**Nfic Nuclear factor 1 C-type, Mus musculus**

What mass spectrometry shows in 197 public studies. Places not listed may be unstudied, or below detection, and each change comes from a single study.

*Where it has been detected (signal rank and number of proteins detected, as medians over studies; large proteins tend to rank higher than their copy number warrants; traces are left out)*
  hepatoma cells  #780 of 8600 (1 study)
  KP-1 cells  #770 of 3600 (1 study)
  KPK cells  #1100 of 3700 (1 study)
  superior mesenteric artery  #900 of 2400 (1 study)
  nucleus pulposus  #1300 of 4300 (1 study)
  glomerulus  #1800 of 5100 (4 studies, 720 to 2600)
  NIH-3T3 cells  #2000 of 5300 (6 studies, 1100 to 3200)
  NCU10K cells  #1600 of 3600 (1 study)
  fibroblasts  #2200 of 6400 (2 studies, 1400 to 3000)
  tibialis anterior muscle  #1500 of 3000 (1 study)
  tendon  #1500 of 3000 (2 studies, 1300 to 1700)
  thoracic aorta  #2500 of 7900 (1 study)
  pancreatic cancer cells  #2400 of 7100 (1 study)
  astrocytes  #2300 of 6200 (1 study)
  embryonic fibroblasts  #2400 of 6500 (18 studies, middle half 1900 to 3400)
  mesangial cells  #1800 of 3500 (1 study)
  glomerular endothelial cells  #1900 of 4000 (1 study)
  muscle stem cells  #2400 of 5900 (2 studies, 1800 to 2900)
  B16-F10 cells  #2700 of 7400 (1 study)
  Pfa1 cells  #2000 of 4100 (1 study)
  CLU177 cells  #2100 of 4100 (1 study)
  kidney glomerulus  #3000 of 8800 (1 study)
  colon epithelium (Mus musculus with Citrobacter rodentium)  #2600 of 6300 (1 study)
  E0771 cells  #2500 of 6000 (1 study)
  Neuro-2a cells  #2700 of 6900 (3 studies, 1900 to 4200)
  ML-1 cells  #2800 of 7000 (1 study)
  primary myoblasts  #2100 of 4100 (1 study)
  submandibular gland  #2100 of 3900 (1 study)
  skeletal muscle  #2700 of 6500 (3 studies, 1700 to 3500)
  liver endothelial cells  #2200 of 4100 (1 study)
  mIMCD-3 cells  #2500 of 5100 (2 studies, 1900 to 3100)
  pancreas  #3100 of 7400 (2 studies, 2300 to 3800)
  Hepa 1-6 cells  #2800 of 6100 (2 studies, 2000 to 3600)
  LLC cells  #2700 of 5500 (1 study)
  right ventricle  #2600 of 5000 (2 studies, 1600 to 3500)
  testis  #3500 of 8900 (2 studies, 3300 to 3600)
  lung fibroblasts  #3100 of 7100 (1 study)
  kidney tubules  #2900 of 6100 (2 studies, 2800 to 2900)
  skin fibroblasts  #2700 of 5400 (1 study)
  paw skin  #3200 of 6900 (2 studies, 2700 to 3600)
  hepatocytes  #3200 of 7100 (2 studies, 3000 to 3400)
  C2C12 cells  #3000 of 6100 (2 studies, 2200 to 3700)
  colon (Mus musculus with Citrobacter rodentium)  #2600 of 4700 (1 study)
  diaphragm  #3000 of 6100 (1 study)
  cancer-associated fibroblasts  #2900 of 5500 (1 study)
  kidney  #3200 of 6600 (9 studies, middle half 2900 to 4200)
  glomeruli  #3900 of 9700 (1 study)
  cardiac outflow tract  #3100 of 6200 (1 study)
  immortalized bone marrow-derived macrophages  #2900 of 5100 (1 study)
  C2C12 myotubes  #3000 of 5400 (2 studies, 2100 to 3800)
  aorta  #2800 of 4800 (1 study)
  lung tumor  #3000 of 5500 (1 study)
  tenocytes  #3200 of 6200 (1 study)
  liver  #3100 of 5800 (35 studies, middle half 2700 to 3700)
  heart left ventricle  #2900 of 5100 (2 studies, 2400 to 3500)
  microglia  #3500 of 7000 (5 studies, 2300 to 4600)
  retina  #3600 of 7300 (3 studies, 1800 to 3800)
  cerebellum  #3500 of 6700 (4 studies, 2900 to 4000)
  sublingual gland  #2700 of 3900 (1 study)
  liver sinusoidal endothelial cells  #3500 of 6500 (1 study)
  stomach  #3800 of 7700 (2 studies, 3600 to 4000)
  bone marrow-derived macrophages  #3900 of 8000 (2 studies, 3400 to 4400)
  peritoneal macrophages  #3600 of 6800 (1 study)
  dorsal root ganglion  #3900 of 7900 (3 studies, 3000 to 4500)
  prefrontal cortex  #3600 of 6400 (1 study)
  LM3 cells  #3400 of 5800 (1 study)
  podocytes  #3400 of 5500 (2 studies, 2000 to 4700)
  left atrium  #3400 of 5500 (1 study)
  brain endothelial cells  #3900 of 7200 (1 study)
  hypothalamus  #3600 of 6000 (1 study)
  ovary  #3900 of 6900 (2 studies, 3800 to 4000)
  heart  #3300 of 4800 (5 studies, 1900 to 3700)
  lung  #4000 of 7000 (7 studies, 1700 to 6000)
  CD8+ T cells  #4000 of 7100 (3 studies, 3100 to 4300)
  MIN6 cells  #4400 of 8300 (1 study)
  sciatic nerve  #4100 of 7100 (2 studies, 3600 to 4600)
  proximal colon  #3800 of 5900 (1 study)
  MH22a cells  #3900 of 6300 (1 study)
  distal colon  #3800 of 6000 (1 study)
  CD4+ T cells  #4300 of 7400 (3 studies, 4100 to 4700)
  pancreatic islets  #4300 of 7200 (2 studies, 3900 to 4800)
  bEnd.3 cells  #3800 of 5600 (1 study)
  brown adipose tissue  #4200 of 6600 (2 studies, 3500 to 4900)
  B16 cells  #3900 of 5600 (1 study)
  embryo head  #4500 of 7400 (1 study)
  subcutaneous adipose tissue  #4900 of 8700 (1 study)
  ileum  #4100 of 6100 (1 study)
  forebrain  #4600 of 7600 (1 study)
  spleen  #5000 of 8800 (2 studies, 4100 to 6000)
  spermatogonia  #4600 of 7300 (1 study)
  visceral adipose tissue  #5100 of 8700 (1 study)
  NSC-34 cells  #4400 of 6300 (1 study)
  spinal cord macrophages  #5100 of 8400 (1 study)
  striatum  #5300 of 8800 (1 study)
  cultured microglia  #4800 of 7000 (1 study)
  large intestine  #5000 of 7300 (1 study)
  brain  #5600 of 8500 (4 studies, 4000 to 6900)
  colon  #6000 of 8800 (3 studies, 3000 to 6800)

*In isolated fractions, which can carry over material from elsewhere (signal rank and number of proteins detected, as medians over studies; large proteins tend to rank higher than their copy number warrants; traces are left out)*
  liver, pericentric heterochromatin  #600 of 2100 (1 study)

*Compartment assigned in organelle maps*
  nucleus  liver

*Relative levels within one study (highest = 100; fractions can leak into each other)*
  microglia 100, cultured microglia 14, BV-2 cells 4
  cerebellum 100, cerebral cortex 24
  fractions of neural stem cells: nucleus 100
  cerebellum 100, olfactory bulb 36, frontal cortex 32, hippocampus 29, down to septum 25

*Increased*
  50 uM H2O2 for 12 h vs untreated — mouse 661W photoreceptor-derived cells — 1.4x (n=3)
  4 weeks vs 1 week of age — brain of C57BL/6J mice — 2x (n=9)
  zileuton vs vehicle gel, both with imiquimod — back skin of adult mice — 1.6x (n=6)

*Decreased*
  activated vs naive — primary B cells from mouse lymph nodes — 2.5x (n=3)
  LPS and IL-4 (24 h) vs naive — CD19+ B cells sorted from lymph nodes of adult C57BL/6 mice — 3.2x (n=3)
  TLR9 ligand added vs none, in wild-type B cells stimulated with anti-IgM and anti-CD40 — splenic CD23+ B cells from mice, purified and stimulated in vitro — 1.7x (n=4)
  TLR9 ligand added vs none, in Rock1 knockout B cells stimulated with anti-IgM and anti-CD40 — splenic CD23+ B cells from mice, purified and stimulated in vitro — 1.9x (n=4)
  anti-CD40 + IL-4 (40 h) vs naive — B cells purified from lymph nodes of adult C57BL/6 mice — 2.2x (n=3)
  anti-IgM (40 h) vs naive — B cells purified from lymph nodes of adult C57BL/6 mice — 3.3x (n=3)
  anti-IgM + anti-CD40 (40 h) vs naive — B cells purified from lymph nodes of adult C57BL/6 mice — 10x (n=3)
  anti-IgM + anti-CD40 + IL-4 (40 h) vs naive — B cells purified from lymph nodes of adult C57BL/6 mice — 3.1x (n=3)
  anti-IgM + IL-4 (40 h) vs naive — B cells purified from lymph nodes of adult C57BL/6 mice — 3.2x (n=3)
  CD3/CD28 activation for 48 h vs non-stimulated, empty vector — primary CD4+ T cells from mice transduced with an empty vector — 2.4x (n=4)
  CD3/CD28 stimulation for 48 h vs not stimulated, Foxk1 knockout — CD8+ T cells from wild-type mice — quantified only in KO unstimulated (n=4)
  wild-type C. rodentium-attached cells (6 dpi) vs uninfected — EpCAM+ colonic epithelial cells sorted from distal colon of C57BL/6 mice — 1.4x (n=3)
  CRM12 C. rodentium-attached cells (6 dpi) vs uninfected — EpCAM+ colonic epithelial cells sorted from distal colon of C57BL/6 mice — 1.4x (n=3)
  day 3 vs day 0 of reprogramming, wild-type — mouse embryonic fibroblasts and early iPSC colonies during reprogramming with Yamanaka factors — 2.7x (n=3)
  day 3 vs day 0 of reprogramming, CYLD-deficient — mouse embryonic fibroblasts and early iPSC colonies during reprogramming with Yamanaka factors — 2.1x (n=3)
  LPS (12 h) vs untreated — immortalised bone marrow-derived macrophages (iBMDM) from mice, control sgRNA — 1.5x (n=4)
  liver-specific Lonp1 knockout vs wild type — liver of mice — 1.8x (n=3)
  IgE and IL-33 vs untreated — cultured primary mouse mast cells — 1.6x (n=4)
  IL-4 and IL-33 vs untreated — cultured primary mouse mast cells — 1.9x (n=4)
  IgE, IL-4 and IL-33 vs untreated — cultured primary mouse mast cells — 1.6x (n=4)
  valinomycin vs vehicle — mouse NIH-3T3 fibroblasts — 4.2x (n=3)
  imiquimod with vehicle gel vs vehicle gel only — back skin of adult mice — 1.9x (n=6)

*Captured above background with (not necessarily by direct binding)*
  BMAL1 pull-down vs control IgG — anti-BMAL1, anti-CLOCK and control IgG chromatin pull-downs from crosslinked nuclear extracts of kidney of adult C57BL/6N mice — 2.3x (n=4)
  BMAL1 pull-down vs control IgG — anti-BMAL1, anti-CLOCK and control IgG chromatin pull-downs from crosslinked nuclear extracts of lung of adult C57BL/6N mice — 2.8x (n=4)

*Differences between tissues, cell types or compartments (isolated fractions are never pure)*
  cerebellum vs frontal cortex — Mus musculus — 2.8x higher (n=8)
  kidney vs liver, ZT4 — Mus musculus nuclear extract — 1.6x lower (n=3)
  kidney vs liver, ZT7 — Mus musculus nuclear extract — 2.5x lower (n=3)
  liver vs brain — Mus musculus — 1.9x higher (n=2)
  lung vs liver, ZT7 — Mus musculus nuclear extract — 2x lower (n=3)
  nucleus vs whole cell input — mouse neural stem cells — quantified only in nucleus (n=4)
  nucleus vs cytosol — mouse neural stem cells — quantified only in nucleus (n=4)

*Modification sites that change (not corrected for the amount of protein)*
  S192 phosphorylation (P70255): quizartinib (24 h) vs untreated — mouse Ba/F3 cells expressing FLT3-ITD with the insertion in the juxtamembrane domain — 3.6x higher (n=4)
  S273 phosphorylation (P70255): norepinephrine (30 min) vs untreated — isolated pancreatic islets of mice — 1.6x lower (n=3)
  S276 phosphorylation (P70255): HBSS starvation (1 h) vs fed DMEM, in ULK1-re-expressing cells — ULK1/ULK2 double knockout mouse embryonic fibroblasts — 2.2x lower (n=5)
  S305 phosphorylation (P70255): quizartinib (24 h) vs untreated — mouse Ba/F3 cells expressing FLT3-ITD with the insertion in the juxtamembrane domain — 3.5x higher (n=4)
  S305 phosphorylation (P70255): 32 °C vs 37 °C, both in 350 mOsm/l medium — quiescent primary lung fibroblasts from mice, grown to confluence in culture — 1.7x higher (n=2)
  S322 phosphorylation (P70255): 32 °C vs 37 °C, both in 350 mOsm/l medium — quiescent primary lung fibroblasts from mice, grown to confluence in culture — 1.4x higher (n=2)
  S333 phosphorylation (P70255): JAK2 V617F vs wild-type JAK2, both untreated — mouse Ba/F3 pro-B cells expressing JAK2 — 2.6x lower (n=4)
  S333 phosphorylation (P70255): 32 °C vs 37 °C, both in 350 mOsm/l medium — quiescent primary lung fibroblasts from mice, grown to confluence in culture — 1.6x higher (n=2)
  S333 phosphorylation (P70255): day 3 vs day 1 after plating, Erk1 R84H — mouse NIH3T3 cell clones stably expressing human Erk1 — 3x lower (n=3)
  S337 phosphorylation (P70255): HBSS starvation (1 h) vs fed DMEM, in ULK1-re-expressing cells — ULK1/ULK2 double knockout mouse embryonic fibroblasts — 2x lower (n=5)
  S337 phosphorylation (P70255): 32 °C vs 37 °C, both in 350 mOsm/l medium — quiescent primary lung fibroblasts from mice, grown to confluence in culture — 1.8x higher (n=2)
  S339 phosphorylation (P70255): dexamethasone vs untreated, both insulin-stimulated — mouse 3T3-L1 adipocytes differentiated in culture — 1.6x lower (n=4)
  S339 phosphorylation (P70255): JAK2 V617F vs wild-type JAK2, both untreated — mouse Ba/F3 pro-B cells expressing JAK2 — 2.2x higher (n=4)
  S339 phosphorylation (P70255): EPO vs untreated, wild-type JAK2 — mouse Ba/F3 pro-B cells expressing JAK2 — 3.4x higher (n=4)
  S339 phosphorylation (P70255): MEK inhibitor vs DMSO — mouse Ba/F3 pro-B cells expressing JAK2 V617F — 1.8x lower (n=4)
  S339 phosphorylation (P70255): 32 °C vs 37 °C, both in 350 mOsm/l medium — quiescent primary lung fibroblasts from mice, grown to confluence in culture — 1.6x higher (n=2)
  S343 phosphorylation (P70255): HBSS starvation (1 h) vs fed DMEM, in ULK1-re-expressing cells — ULK1/ULK2 double knockout mouse embryonic fibroblasts — 2x lower (n=5)
  S343 phosphorylation (P70255): 72 h of epiblast-like cell induction vs untreated — mouse embryonic stem cells (E14TG2a) differentiated towards epiblast-like cells — quantified only in 0 min (n=4)
  S343 phosphorylation (P70255): day 3 vs day 1 after plating, Erk1 R84H — mouse NIH3T3 cell clones stably expressing human Erk1 — 2.2x lower (n=3)